## Sus scrofa protein-histidine N-methyltransferase (SETD3)

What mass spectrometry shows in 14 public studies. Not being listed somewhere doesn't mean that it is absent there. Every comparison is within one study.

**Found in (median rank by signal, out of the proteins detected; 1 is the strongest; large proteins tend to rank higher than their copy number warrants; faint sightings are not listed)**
• pancreas  no. 1400 of 6500 (2 studies, 680 to 2100)
• endometrium  no. 2200 of 5100 (1 study)
• right ventricle  no. 2300 of 5000 (1 study)
• left ventricle  no. 2300 of 5000 (1 study)
• left atrium  no. 2600 of 5200 (1 study)
• right atrium  no. 2600 of 5200 (1 study)
• pituitary gland  no. 3000 of 6400 (1 study)
• skeletal muscle  no. 2100 of 3000 (1 study)
• cerebral cortex  no. 2700 of 4600 (1 study)
• kidney  no. 2300 of 3300 (1 study)
• lung  no. 3100 of 6100 (1 study)
• liver  no. 3100 of 5600 (1 study)
• pancreatic ductal organoids  no. 3800 of 8300 (1 study)
• longissimus dorsi muscle  no. 3000 of 5100 (1 study)
• anterior pituitary cells  no. 3600 of 6400 (1 study)
• lung  no. 3200 of 4600 (1 study)
• caudate nucleus  no. 3500 of 5100 (1 study)

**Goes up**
• 6 months vs 0 months old, large-body Lijiang pigs [longissimus dorsi muscle of large-body Lijiang pigs]: 1.7× (n=3)